## Protein content of extracellular vesicles from cultured mouse cells, pooled across untreated and cell-death conditions (1 to 135 of 4336)

Extracellular vesicles were collected from one mouse cell type, either left untreated or driven into apoptosis, necroptosis or ferroptosis, and all these preparations are considered together here. Apoptosis is a caspase-dependent, orderly death; necroptosis is a lytic death driven by RIPK3 and MLKL; ferroptosis is an iron-dependent death caused by lipid peroxidation. Vesicles released in these settings are thought to carry cargo that could signal to neighbouring cells.

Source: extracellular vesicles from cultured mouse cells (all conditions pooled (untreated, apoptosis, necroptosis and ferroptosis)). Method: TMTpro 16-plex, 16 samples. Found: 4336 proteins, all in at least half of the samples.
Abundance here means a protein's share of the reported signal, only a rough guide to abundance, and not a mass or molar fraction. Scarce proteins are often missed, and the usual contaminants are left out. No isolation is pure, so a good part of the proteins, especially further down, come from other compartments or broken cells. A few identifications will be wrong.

{"rank": 1, "symbol": "Ahnak", "accession": "E9Q616", "name": "AHNAK nucleoprotein", "amount (%)": 1.2, "annotated_in": ""}
{"rank": 2, "symbol": "Actb", "accession": "P60710", "name": "Actin, cytoplasmic 1", "amount (%)": 1.1, "annotated_in": "cytoplasm and cytoskeleton"}
{"rank": 3, "symbol": "Myh9", "accession": "Q8VDD5", "name": "Myosin-9", "amount (%)": 0.85, "annotated_in": "cytoplasm and cytoskeleton"}
{"rank": 4, "symbol": "Fn1", "accession": "P11276", "name": "Fibronectin", "amount (%)": 0.68, "annotated_in": "secreted and extracellular space"}
{"rank": 5, "symbol": "Cltc", "accession": "Q68FD5", "name": "Clathrin heavy chain 1", "amount (%)": 0.67, "annotated_in": "cytoplasmic vesicle membrane and membrane"}
{"rank": 6, "symbol": "Hspa8", "accession": "P63017", "name": "Heat shock cognate 71 kDa protein", "amount (%)": 0.66, "annotated_in": "cytoplasm and melanosome"}
{"rank": 7, "symbol": "Pdcd6ip", "accession": "Q9WU78", "name": "Programmed cell death 6-interacting protein", "amount (%)": 0.53, "annotated_in": "cytoplasm and cytosol"}
{"rank": 8, "symbol": "Anxa5", "accession": "P48036", "name": "Annexin A5", "amount (%)": 0.51, "annotated_in": ""}
{"rank": 9, "symbol": "Dync1h1", "accession": "Q9JHU4", "name": "Cytoplasmic dynein 1 heavy chain 1", "amount (%)": 0.47, "annotated_in": "cytoplasm and cytoskeleton"}
{"rank": 10, "symbol": "Eef1a1", "accession": "P10126", "name": "Elongation factor 1-alpha 1", "amount (%)": 0.45, "annotated_in": "cytoplasm and nucleus"}
{"rank": 11, "symbol": "Ncl", "accession": "P09405", "name": "Nucleolin", "amount (%)": 0.44, "annotated_in": "nucleus and nucleolus"}
{"rank": 12, "symbol": "Tubb4b", "accession": "P68372", "name": "Tubulin beta-4B chain", "amount (%)": 0.43, "annotated_in": "cytoplasm and cytoskeleton"}
{"rank": 13, "symbol": "Ptgfrn", "accession": "Q9WV91", "name": "Prostaglandin F2 receptor negative regulator", "amount (%)": 0.42, "annotated_in": "endoplasmic reticulum and Golgi"}
{"rank": 14, "symbol": "Msn", "accession": "P26041", "name": "Moesin", "amount (%)": 0.42, "annotated_in": "cell membrane and cytoplasm"}
{"rank": 15, "symbol": "Rps27a", "accession": "P62983", "name": "Ubiquitin-ribosomal protein eS31 fusion protein", "amount (%)": 0.41, "annotated_in": "cytoplasm and nucleus"}
{"rank": 16, "symbol": "Plec", "accession": "Q9QXS1", "name": "Plectin", "amount (%)": 0.4, "annotated_in": "cytoplasm and cytoskeleton"}
{"rank": 17, "symbol": "Tuba1b", "accession": "P05213", "name": "Tubulin alpha-1B chain", "amount (%)": 0.39, "annotated_in": "cytoplasm and cytoskeleton"}
{"rank": 18, "symbol": "Atp1a1", "accession": "Q8VDN2", "name": "Sodium/potassium-transporting ATPase subunit alpha-1", "amount (%)": 0.39, "annotated_in": "cell membrane and basolateral cell membrane"}
{"rank": 19, "symbol": "Anxa1", "accession": "P10107", "name": "Annexin A1", "amount (%)": 0.38, "annotated_in": "nucleus and cytoplasm"}
{"rank": 20, "symbol": "Anxa2", "accession": "P07356", "name": "Annexin A2", "amount (%)": 0.37, "annotated_in": "secreted and extracellular space"}
{"rank": 21, "symbol": "Myof", "accession": "Q69ZN7", "name": "Myoferlin", "amount (%)": 0.36, "annotated_in": "cell membrane and nucleus"}
{"rank": 22, "symbol": "Hsp90ab1", "accession": "P11499", "name": "Heat shock protein HSP 90-beta", "amount (%)": 0.34, "annotated_in": "cytoplasm and melanosome"}
{"rank": 23, "symbol": "Ap2b1", "accession": "Q9DBG3", "name": "AP-2 complex subunit beta", "amount (%)": 0.32, "annotated_in": "cell membrane and membrane"}
{"rank": 24, "symbol": "Mvp", "accession": "Q9EQK5", "name": "Major vault protein", "amount (%)": 0.3, "annotated_in": "cytoplasm and nucleus"}
{"rank": 25, "symbol": "Rpl3", "accession": "P27659", "name": "Large ribosomal subunit protein uL3", "amount (%)": 0.3, "annotated_in": "nucleus and nucleolus"}
{"rank": 26, "symbol": "P10404", "accession": "P10404", "name": "MLV-related proviral Env polyprotein", "amount (%)": 0.3, "annotated_in": "virion membrane and cell membrane"}
{"rank": 27, "symbol": "Mfge8", "accession": "P21956", "name": "Lactadherin", "amount (%)": 0.28, "annotated_in": "membrane and secreted"}
{"rank": 28, "symbol": "Col6a3", "accession": "E9PWQ3", "name": "Collagen alpha-3(VI) chain", "amount (%)": 0.28, "annotated_in": ""}
{"rank": 29, "symbol": "Anxa6", "accession": "P14824", "name": "Annexin A6", "amount (%)": 0.28, "annotated_in": "cytoplasm and melanosome"}
{"rank": 30, "symbol": "Eprs1", "accession": "Q8CGC7", "name": "Bifunctional glutamate/proline--tRNA ligase", "amount (%)": 0.28, "annotated_in": "cytoplasm and cytosol"}
{"rank": 31, "symbol": "Anxa3", "accession": "O35639", "name": "Annexin A3", "amount (%)": 0.27, "annotated_in": ""}
{"rank": 32, "symbol": "Eno1", "accession": "P17182", "name": "Alpha-enolase", "amount (%)": 0.27, "annotated_in": "cytoplasm and cell membrane"}
{"rank": 33, "symbol": "Gapdh", "accession": "P16858", "name": "Glyceraldehyde-3-phosphate dehydrogenase", "amount (%)": 0.26, "annotated_in": "cytoplasm and cytosol"}
{"rank": 34, "symbol": "Rps3", "accession": "P62908", "name": "Small ribosomal subunit protein uS3", "amount (%)": 0.25, "annotated_in": "cytoplasm and nucleus"}
{"rank": 35, "symbol": "Ap2a1", "accession": "P17426", "name": "AP-2 complex subunit alpha-1", "amount (%)": 0.25, "annotated_in": "cell membrane and membrane"}
{"rank": 36, "symbol": "Abcb1b", "accession": "P06795", "name": "ATP-dependent translocase ABCB1", "amount (%)": 0.25, "annotated_in": "cell membrane and apical cell membrane"}
{"rank": 37, "symbol": "Iqgap1", "accession": "Q9JKF1", "name": "Ras GTPase-activating-like protein IQGAP1", "amount (%)": 0.24, "annotated_in": "cell membrane and nucleus"}
{"rank": 38, "symbol": "Fasn", "accession": "P19096", "name": "Fatty acid synthase", "amount (%)": 0.24, "annotated_in": "cytoplasm and melanosome"}
{"rank": 39, "symbol": "Slc3a2", "accession": "P10852", "name": "Amino acid transporter heavy chain SLC3A2", "amount (%)": 0.24, "annotated_in": "apical cell membrane and cell membrane"}
{"rank": 40, "symbol": "Tln1", "accession": "P26039", "name": "Talin-1", "amount (%)": 0.24, "annotated_in": "cell projection and ruffle membrane"}
{"rank": 41, "symbol": "Ehd2", "accession": "Q8BH64", "name": "EH domain-containing protein 2", "amount (%)": 0.23, "annotated_in": "cell membrane and membrane"}
{"rank": 42, "symbol": "Rps2", "accession": "P25444", "name": "Small ribosomal subunit protein uS5", "amount (%)": 0.23, "annotated_in": "cytoplasm and nucleus"}
{"rank": 43, "symbol": "Rps3a", "accession": "P97351", "name": "Small ribosomal subunit protein eS1", "amount (%)": 0.23, "annotated_in": "cytoplasm and nucleus"}
{"rank": 44, "symbol": "Flna", "accession": "Q8BTM8", "name": "Filamin-A", "amount (%)": 0.22, "annotated_in": "cytoplasm and cell cortex"}
{"rank": 45, "symbol": "Rpl6", "accession": "P47911", "name": "Large ribosomal subunit protein eL6", "amount (%)": 0.22, "annotated_in": "cytoplasm and cytosol"}
{"rank": 46, "symbol": "Pkm", "accession": "P52480", "name": "Pyruvate kinase PKM", "amount (%)": 0.22, "annotated_in": "cytoplasm and nucleus"}
{"rank": 47, "symbol": "Vars1", "accession": "Q9Z1Q9", "name": "Valine--tRNA ligase", "amount (%)": 0.21, "annotated_in": ""}
{"rank": 48, "symbol": "Capn6", "accession": "O35646", "name": "Calpain-6", "amount (%)": 0.21, "annotated_in": "cytoplasm and perinuclear region"}
{"rank": 49, "symbol": "Vim", "accession": "P20152", "name": "Vimentin", "amount (%)": 0.21, "annotated_in": "cytoplasm and cytoskeleton"}
{"rank": 50, "symbol": "Lgals1", "accession": "P16045", "name": "Galectin-1", "amount (%)": 0.21, "annotated_in": "secreted and extracellular space"}
{"rank": 51, "symbol": "Myo1c", "accession": "Q9WTI7", "name": "Unconventional myosin-Ic", "amount (%)": 0.2, "annotated_in": "cytoplasm and nucleus"}
{"rank": 52, "symbol": "Fat1", "accession": "A0A1L1SQU7", "name": "FAT atypical cadherin 1", "amount (%)": 0.2, "annotated_in": ""}
{"rank": 53, "symbol": "Cfl1", "accession": "P18760", "name": "Cofilin-1", "amount (%)": 0.2, "annotated_in": "nucleus and cytoplasm"}
{"rank": 54, "symbol": "Ywhae", "accession": "P62259", "name": "14-3-3 protein epsilon", "amount (%)": 0.2, "annotated_in": "nucleus and cytoplasm"}
{"rank": 55, "symbol": "Lars1", "accession": "Q8BMJ2", "name": "Leucine--tRNA ligase, cytoplasmic", "amount (%)": 0.19, "annotated_in": "cytoplasm"}
{"rank": 56, "symbol": "Rplp0", "accession": "P14869", "name": "Large ribosomal subunit protein uL10", "amount (%)": 0.18, "annotated_in": "nucleus and cytoplasm"}
{"rank": 57, "symbol": "Rps13", "accession": "P62301", "name": "Small ribosomal subunit protein uS15", "amount (%)": 0.18, "annotated_in": "cytoplasm and nucleus"}
{"rank": 58, "symbol": "Cd81", "accession": "P35762", "name": "CD81 antigen", "amount (%)": 0.18, "annotated_in": "cell membrane and basolateral cell membrane"}
{"rank": 59, "symbol": "Rrbp1", "accession": "Q99PL5", "name": "Ribosome-binding protein 1", "amount (%)": 0.18, "annotated_in": "endoplasmic reticulum"}
{"rank": 60, "symbol": "Ddx5", "accession": "Q61656", "name": "Probable ATP-dependent RNA helicase DDX5", "amount (%)": 0.18, "annotated_in": "nucleus and nucleolus"}
{"rank": 61, "symbol": "Eif4a1", "accession": "P60843", "name": "Eukaryotic initiation factor 4A-I", "amount (%)": 0.18, "annotated_in": "cytoplasm and perinuclear region"}
{"rank": 62, "symbol": "Asns", "accession": "Q61024", "name": "Asparagine synthetase [glutamine-hydrolyzing]", "amount (%)": 0.18, "annotated_in": ""}
{"rank": 63, "symbol": "Gcn1", "accession": "E9PVA8", "name": "Stalled ribosome sensor GCN1", "amount (%)": 0.17, "annotated_in": "cytoplasm"}
{"rank": 64, "symbol": "Cspg4", "accession": "Q8VHY0", "name": "Chondroitin sulfate proteoglycan 4", "amount (%)": 0.17, "annotated_in": "cell membrane and apical cell membrane"}
{"rank": 65, "symbol": "Atp1b3", "accession": "P97370", "name": "Sodium/potassium-transporting ATPase subunit beta-3", "amount (%)": 0.17, "annotated_in": "apical cell membrane and basolateral cell membrane"}
{"rank": 66, "symbol": "Aars1", "accession": "Q8BGQ7", "name": "Alanine--tRNA ligase, cytoplasmic", "amount (%)": 0.17, "annotated_in": "cytoplasm and nucleus"}
{"rank": 67, "symbol": "Anxa4", "accession": "P97429", "name": "Annexin A4", "amount (%)": 0.17, "annotated_in": "zymogen granule membrane"}
{"rank": 68, "symbol": "Pabpc1", "accession": "P29341", "name": "Polyadenylate-binding protein 1", "amount (%)": 0.17, "annotated_in": "cytoplasm and stress granule"}
{"rank": 69, "symbol": "Rpl24", "accession": "Q8BP67", "name": "Large ribosomal subunit protein eL24", "amount (%)": 0.17, "annotated_in": "cytoplasm"}
{"rank": 70, "symbol": "Eef2", "accession": "P58252", "name": "Elongation factor 2", "amount (%)": 0.17, "annotated_in": "cytoplasm and nucleus"}
{"rank": 71, "symbol": "Rpl4", "accession": "Q9D8E6", "name": "Large ribosomal subunit protein uL4", "amount (%)": 0.17, "annotated_in": "cytoplasm"}
{"rank": 72, "symbol": "Hspg2", "accession": "Q05793", "name": "Basement membrane-specific heparan sulfate proteoglycan core protein", "amount (%)": 0.17, "annotated_in": "secreted and extracellular space"}
{"rank": 73, "symbol": "Hist1h2bp/H2bc12/H2bc3/…", "accession": "Q8CGP2", "name": "Histone H2B type 1-P", "amount (%)": 0.17, "annotated_in": "nucleus and chromosome"}
{"rank": 74, "symbol": "H4c1", "accession": "P62806", "name": "Histone H4", "amount (%)": 0.17, "annotated_in": "nucleus and chromosome"}
{"rank": 75, "symbol": "Ddx3x/D1Pas1", "accession": "Q62167", "name": "ATP-dependent RNA helicase DDX3X", "amount (%)": 0.16, "annotated_in": "cell membrane and nucleus"}
{"rank": 76, "symbol": "Eif4g1", "accession": "Q6NZJ6", "name": "Eukaryotic translation initiation factor 4 gamma 1", "amount (%)": 0.16, "annotated_in": "cytoplasm and nucleus"}
{"rank": 77, "symbol": "Rps6", "accession": "P62754", "name": "Small ribosomal subunit protein eS6", "amount (%)": 0.16, "annotated_in": "cytoplasm and nucleus"}
{"rank": 78, "symbol": "Pgk1", "accession": "P09411", "name": "Phosphoglycerate kinase 1", "amount (%)": 0.16, "annotated_in": "cytoplasm and cytosol"}
{"rank": 79, "symbol": "Uba1", "accession": "Q02053", "name": "Ubiquitin-like modifier-activating enzyme 1", "amount (%)": 0.16, "annotated_in": "cytoplasm and mitochondrion"}
{"rank": 80, "symbol": "Copa", "accession": "Q8CIE6", "name": "Coatomer subunit alpha", "amount (%)": 0.16, "annotated_in": "cytoplasm and Golgi"}
{"rank": 81, "symbol": "Tfrc", "accession": "Q62351", "name": "Transferrin receptor protein 1", "amount (%)": 0.16, "annotated_in": "cell membrane and melanosome"}
{"rank": 82, "symbol": "Cad", "accession": "B2RQC6", "name": "Multifunctional protein CAD", "amount (%)": 0.16, "annotated_in": "cytoplasm and nucleus"}
{"rank": 83, "symbol": "Mthfd1", "accession": "Q922D8", "name": "C-1-tetrahydrofolate synthase, cytoplasmic", "amount (%)": 0.16, "annotated_in": "cytoplasm"}
{"rank": 84, "symbol": "Igf2r", "accession": "Q07113", "name": "Cation-independent mannose-6-phosphate receptor", "amount (%)": 0.16, "annotated_in": "Golgi and endosome membrane"}
{"rank": 85, "symbol": "Dnajc13", "accession": "D4AFX7", "name": "DnaJ heat shock protein family (Hsp40) member C13", "amount (%)": 0.16, "annotated_in": ""}
{"rank": 86, "symbol": "Acta1/Actc1/Actg2/…", "accession": "P68134", "name": "Actin, alpha skeletal muscle", "amount (%)": 0.16, "annotated_in": "cytoplasm and cytoskeleton"}
{"rank": 87, "symbol": "Rpl18a", "accession": "P62717", "name": "Large ribosomal subunit protein eL20", "amount (%)": 0.16, "annotated_in": "cytoplasm"}
{"rank": 88, "symbol": "Rpl35a", "accession": "O55142", "name": "Large ribosomal subunit protein eL33", "amount (%)": 0.15, "annotated_in": "cytoplasm"}
{"rank": 89, "symbol": "Rps4x", "accession": "P62702", "name": "Small ribosomal subunit protein eS4", "amount (%)": 0.15, "annotated_in": "cytoplasm and nucleus"}
{"rank": 90, "symbol": "Top2a", "accession": "Q01320", "name": "DNA topoisomerase 2-alpha", "amount (%)": 0.15, "annotated_in": "cytoplasm and nucleus"}
{"rank": 91, "symbol": "Rpl10/Rpl10l", "accession": "Q6ZWV3", "name": "Large ribosomal subunit protein uL16", "amount (%)": 0.15, "annotated_in": "cytoplasm"}
{"rank": 92, "symbol": "Ppia", "accession": "P17742", "name": "Peptidyl-prolyl cis-trans isomerase A", "amount (%)": 0.15, "annotated_in": "cytoplasm and secreted"}
{"rank": 93, "symbol": "Acaca", "accession": "Q5SWU9", "name": "Acetyl-CoA carboxylase 1", "amount (%)": 0.15, "annotated_in": "cytoplasm and cytosol"}
{"rank": 94, "symbol": "Rps11", "accession": "P62281", "name": "Small ribosomal subunit protein uS17", "amount (%)": 0.15, "annotated_in": "cytoplasm and nucleus"}
{"rank": 95, "symbol": "Iars1", "accession": "Q8BU30", "name": "Isoleucine--tRNA ligase, cytoplasmic", "amount (%)": 0.15, "annotated_in": "cytoplasm and cytosol"}
{"rank": 96, "symbol": "Epb41l2", "accession": "O70318", "name": "Band 4.1-like protein 2", "amount (%)": 0.15, "annotated_in": "cytoplasm and cytoskeleton"}
{"rank": 97, "symbol": "Plxnb2", "accession": "B2RXS4", "name": "Plexin-B2", "amount (%)": 0.15, "annotated_in": "cell membrane"}
{"rank": 98, "symbol": "Rpl7a", "accession": "P12970", "name": "Large ribosomal subunit protein eL8", "amount (%)": 0.15, "annotated_in": "cytoplasm"}
{"rank": 99, "symbol": "Rps9", "accession": "Q6ZWN5", "name": "Small ribosomal subunit protein uS4", "amount (%)": 0.15, "annotated_in": "cytoplasm and nucleus"}
{"rank": 100, "symbol": "Myo1d", "accession": "Q5SYD0", "name": "Unconventional myosin-Id", "amount (%)": 0.15, "annotated_in": "cytoplasm and perikaryon"}
{"rank": 101, "symbol": "Smc2", "accession": "Q8CG48", "name": "Structural maintenance of chromosomes protein 2", "amount (%)": 0.14, "annotated_in": "nucleus and cytoplasm"}
{"rank": 102, "symbol": "Upf1", "accession": "Q9EPU0", "name": "Regulator of nonsense transcripts 1", "amount (%)": 0.14, "annotated_in": "cytoplasm and p-body"}
{"rank": 103, "symbol": "Hnrnpu", "accession": "Q8VEK3", "name": "Heterogeneous nuclear ribonucleoprotein U", "amount (%)": 0.14, "annotated_in": "nucleus and chromosome"}
{"rank": 104, "symbol": "Rnf213", "accession": "E9Q555", "name": "E3 ubiquitin-protein ligase RNF213", "amount (%)": 0.14, "annotated_in": "cytoplasm and cytosol"}
{"rank": 105, "symbol": "Sars1", "accession": "P26638", "name": "Serine--tRNA ligase, cytoplasmic", "amount (%)": 0.14, "annotated_in": "cytoplasm and nucleus"}
{"rank": 106, "symbol": "Vcp", "accession": "Q01853", "name": "Transitional endoplasmic reticulum ATPase", "amount (%)": 0.14, "annotated_in": "cytoplasm and cytosol"}
{"rank": 107, "symbol": "Rpl7", "accession": "P14148", "name": "Large ribosomal subunit protein uL30", "amount (%)": 0.14, "annotated_in": "cytoplasm"}
{"rank": 108, "symbol": "Rpl13a", "accession": "P19253", "name": "Large ribosomal subunit protein uL13", "amount (%)": 0.14, "annotated_in": "cytoplasm"}
{"rank": 109, "symbol": "H3-3a/H3-5", "accession": "P84244", "name": "Histone H3.3", "amount (%)": 0.14, "annotated_in": "nucleus and chromosome"}
{"rank": 110, "symbol": "Ap2a2", "accession": "P17427", "name": "AP-2 complex subunit alpha-2", "amount (%)": 0.14, "annotated_in": "cell membrane and membrane"}
{"rank": 111, "symbol": "Tenm4", "accession": "Q3UHK6", "name": "Teneurin-4", "amount (%)": 0.14, "annotated_in": "cell membrane and cell projection"}
{"rank": 112, "symbol": "Cd63", "accession": "P41731", "name": "CD63 antigen", "amount (%)": 0.14, "annotated_in": "cell membrane and lysosome"}
{"rank": 113, "symbol": "Rars1", "accession": "Q9D0I9", "name": "Arginine--tRNA ligase, cytoplasmic", "amount (%)": 0.14, "annotated_in": "cytoplasm and cytosol"}
{"rank": 114, "symbol": "Rpl17", "accession": "Q9CPR4", "name": "Large ribosomal subunit protein uL22", "amount (%)": 0.14, "annotated_in": "cytoplasm"}
{"rank": 115, "symbol": "Rps16", "accession": "P14131", "name": "Small ribosomal subunit protein uS9", "amount (%)": 0.14, "annotated_in": "cytoplasm and nucleus"}
{"rank": 116, "symbol": "Atp2b1", "accession": "G5E829", "name": "Plasma membrane calcium-transporting ATPase 1", "amount (%)": 0.13, "annotated_in": "cell membrane and basolateral cell membrane"}
{"rank": 117, "symbol": "Actn4", "accession": "P57780", "name": "Alpha-actinin-4", "amount (%)": 0.13, "annotated_in": "nucleus and cytoplasm"}
{"rank": 118, "symbol": "Snd1", "accession": "Q78PY7", "name": "Staphylococcal nuclease domain-containing protein 1", "amount (%)": 0.13, "annotated_in": "cytoplasm and nucleus"}
{"rank": 119, "symbol": "Hnrnpa3", "accession": "Q8BG05", "name": "Heterogeneous nuclear ribonucleoprotein A3", "amount (%)": 0.13, "annotated_in": "nucleus"}
{"rank": 120, "symbol": "Rps18", "accession": "P62270", "name": "Small ribosomal subunit protein uS13", "amount (%)": 0.13, "annotated_in": "cytoplasm"}
{"rank": 121, "symbol": "Rpl8", "accession": "P62918", "name": "Large ribosomal subunit protein uL2", "amount (%)": 0.13, "annotated_in": "cytoplasm"}
{"rank": 122, "symbol": "Zc3hav1", "accession": "Q3UPF5", "name": "Zinc finger CCCH-type antiviral protein 1", "amount (%)": 0.13, "annotated_in": "cytoplasm and nucleus"}
{"rank": 123, "symbol": "Tax1bp1", "accession": "Q3UKC1", "name": "Tax1-binding protein 1 homolog", "amount (%)": 0.13, "annotated_in": "cytoplasm and mitochondrion"}
{"rank": 124, "symbol": "Flnb", "accession": "Q80X90", "name": "Filamin-B", "amount (%)": 0.13, "annotated_in": "cytoplasm and cell cortex"}
{"rank": 125, "symbol": "Ehd1", "accession": "Q9WVK4", "name": "EH domain-containing protein 1", "amount (%)": 0.13, "annotated_in": "recycling endosome membrane and early endosome membrane"}
{"rank": 126, "symbol": "Eif3a", "accession": "P23116", "name": "Eukaryotic translation initiation factor 3 subunit A", "amount (%)": 0.13, "annotated_in": "cytoplasm and cytoskeleton"}
{"rank": 127, "symbol": "Abcf1", "accession": "Q6P542", "name": "ATP-binding cassette sub-family F member 1", "amount (%)": 0.13, "annotated_in": "cytoplasm and nucleus"}
{"rank": 128, "symbol": "Fscn1", "accession": "Q61553", "name": "Fascin", "amount (%)": 0.13, "annotated_in": "cytoplasm and cytosol"}
{"rank": 129, "symbol": "Dars1", "accession": "Q922B2", "name": "Aspartate--tRNA ligase, cytoplasmic", "amount (%)": 0.13, "annotated_in": "cytoplasm"}
{"rank": 130, "symbol": "Ass1", "accession": "P16460", "name": "Argininosuccinate synthase", "amount (%)": 0.13, "annotated_in": "cytoplasm and cytosol"}
{"rank": 131, "symbol": "Hdlbp", "accession": "Q8VDJ3", "name": "Vigilin", "amount (%)": 0.13, "annotated_in": "cytoplasm and nucleus"}
{"rank": 132, "symbol": "Mmp14", "accession": "P53690", "name": "Matrix metalloproteinase-14", "amount (%)": 0.13, "annotated_in": "cell membrane and melanosome"}
{"rank": 133, "symbol": "Rack1", "accession": "P68040", "name": "Small ribosomal subunit protein RACK1", "amount (%)": 0.12, "annotated_in": "cell membrane and cytoplasm"}
{"rank": 134, "symbol": "Akap9", "accession": "Q70FJ1", "name": "A-kinase anchor protein 9", "amount (%)": 0.12, "annotated_in": "Golgi and cytoplasm"}
{"rank": 135, "symbol": "Myl6", "accession": "Q60605", "name": "Myosin light polypeptide 6", "amount (%)": 0.12, "annotated_in": ""}

Several classic vesicle markers rank high, including the ESCRT-associated protein Alix (Pdcd6ip), the tetraspanin partner Ptgfrn, lactadherin (Mfge8) and a series of annexins, alongside cytoskeletal proteins and clathrin and AP-2 adaptor subunits. The envelope polyprotein of an endogenous murine leukaemia-related provirus is also abundant, which is common for mouse cell lines that package retroviral particles into the vesicle fraction. Ribosomal proteins and extracellular matrix proteins such as fibronectin and collagen VI may partly reflect co-isolated material, not only vesicle cargo. Values are each protein's share of the total signal, not absolute amounts. The 16 samples come from four independent experiments, each run under the four conditions.